XP_020957538.1 – heterogeneous nuclear ribonucleoprotein D-like isoform X2 in Sus scrofa

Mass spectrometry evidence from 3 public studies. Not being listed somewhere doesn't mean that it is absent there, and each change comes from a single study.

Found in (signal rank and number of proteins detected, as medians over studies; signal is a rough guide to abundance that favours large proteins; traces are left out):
- muscle satellite cells; no. 490 of 2700 (1 study)
- skeletal muscle; no. 990 of 2100 (1 study)
- heart; no. 940 of 1700 (1 study)

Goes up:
- skeletal muscle of domestic pigs | DMD exon 52 deletion vs wild type, younger than 1 week | 2.5× (n=4)